== lolC – Lipoprotein-releasing system transmembrane protein LolC, Escherichia coli [P0ADC3] ==

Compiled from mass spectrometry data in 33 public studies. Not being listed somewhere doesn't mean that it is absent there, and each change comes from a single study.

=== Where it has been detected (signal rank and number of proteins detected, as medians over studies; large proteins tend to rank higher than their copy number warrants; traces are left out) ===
* cultured cells (Escherichia coli with Escherichia virus T7)  #1200 of 2700 (1 study)
* cultured cells (Escherichia coli with Piromyces finnis)  #970 of 1600 (1 study)
* cultured cells  #1200 of 2100 (24 studies, middle half 1100 to 1300)
* biofilm  #1500 of 2400 (1 study)
* cultured cells (Escherichia coli with Escherichia phage hildybeyeler)  #1600 of 2400 (1 study)

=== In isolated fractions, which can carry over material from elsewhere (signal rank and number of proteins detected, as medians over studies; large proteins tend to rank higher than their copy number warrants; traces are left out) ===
* cultured cells, membrane vesicles, gradient fraction 4  #160 of 2000 (1 study)
* cultured cells, membrane vesicles, gradient fraction 5  #200 of 2000 (1 study)
* cultured cells, membrane vesicles, gradient fraction 3  #190 of 1600 (1 study)
* cultured cells, membrane vesicles, gradient fraction 6  #240 of 2000 (1 study)
* cultured cells, protein aggregates  #310 of 2400 (1 study)
* cultured cells, membranes  #290 of 2000 (1 study)
* cultured cells, membrane vesicles, gradient fraction 7  #320 of 2000 (1 study)
* cultured cells, membrane vesicles, gradient fraction 11  #400 of 1900 (1 study)
* cultured cells, membrane vesicles, gradient fraction 8  #480 of 2000 (1 study)

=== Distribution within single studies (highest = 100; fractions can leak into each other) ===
* fractions of cultured cells: membrane vesicles, gradient fraction 4 100, membrane vesicles, gradient fraction 3 77, membrane vesicles, gradient fraction 5 76, membrane vesicles, gradient fraction 6 61, down to membrane vesicles 29
* fractions of cultured cells: Tris/Triton X-100-soluble fraction 100, Tris/SDS-soluble fraction 32

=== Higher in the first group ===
* Escherichia coli W3110 Δrha cells carrying a rhamnose-inducible expression vector, grown in LB; periplasmic hGH production (DsbA signal peptide) vs empty vector: quantified only in DsbA-hGH (n=3)
* Escherichia coli W3110 Δrha cells carrying a rhamnose-inducible expression vector, grown in LB; periplasmic hGH production (Hbp signal peptide) vs empty vector: quantified only in Hbp-hGH (n=3)
* Escherichia coli W3110 Δrha cells carrying a rhamnose-inducible expression vector, grown in LB; periplasmic hGH production (PhoA signal peptide) vs empty vector: quantified only in PhoA-hGH (n=3)
* Escherichia coli K-12 cells growing in LB; 90 min outgrowth vs stationary phase (0 min): 8.8× (n=2)

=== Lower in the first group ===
* soluble fraction of E. coli delta metC cells grown in minimal medium to stationary phase; Resc4 expression vs natural metC expression: 2.2× (n=3)

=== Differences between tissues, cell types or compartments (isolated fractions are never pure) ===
* Escherichia coli K-12 MG1655 cells grown in LB to early stationary phase; Tris/Triton X-100-soluble fraction vs Tris-soluble fraction: quantified only in Triton-soluble (n=3)
* Escherichia coli K-12 MG1655 cells grown in LB to early stationary phase; Tris/SDS-soluble fraction vs Tris-soluble fraction: quantified only in SDS-soluble (n=3)